## ERV14 – ER-derived vesicles protein ERV14, Saccharomyces cerevisiae

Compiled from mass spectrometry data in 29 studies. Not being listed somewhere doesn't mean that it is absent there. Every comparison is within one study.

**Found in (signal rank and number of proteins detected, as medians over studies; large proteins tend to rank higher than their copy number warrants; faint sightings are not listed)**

cultured cells | rank 1100 of 3400 (26 studies, middle half 570 to 1400)

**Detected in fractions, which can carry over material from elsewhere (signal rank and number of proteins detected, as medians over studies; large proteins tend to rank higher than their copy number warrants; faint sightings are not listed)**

cultured cells, 6,000 g pellet | rank 240 of 4000 (1 study)
cultured cells, 24,000 g pellet | rank 240 of 3400 (1 study)
cultured cells, 12,000 g pellet | rank 260 of 3600 (1 study)
cultured cells, 78,000 g pellet | rank 350 of 2800 (1 study)
cultured cells, 1,000 g pellet | rank 430 of 3900 (1 study)
cultured cells, 3,000 g pellet | rank 460 of 3900 (1 study)
cultured cells, vacuolar membrane | rank 420 of 2600 (1 study)
cultured cells, soluble fraction | rank 540 of 1800 (1 study)
cultured cells, insoluble fraction | rank 740 of 3300 (1 study)

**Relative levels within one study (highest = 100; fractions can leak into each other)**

fractions of cultured cells: 6,000 g pellet 100, 24,000 g pellet 80, 12,000 g pellet 78, 3,000 g pellet 68, down to cytosol 3

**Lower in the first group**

desiccated and rehydrated soluble fraction vs total lysate [clarified lysate of Saccharomyces cerevisiae BY4742 cells from log-phase culture]: 2.2x (n=3)

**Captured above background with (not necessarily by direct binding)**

Phb2-FLAG pull-down vs untagged wild-type control, LDS elution [anti-FLAG pull-downs from lysed mitochondria of Saccharomyces cerevisiae]: 7x (n=3)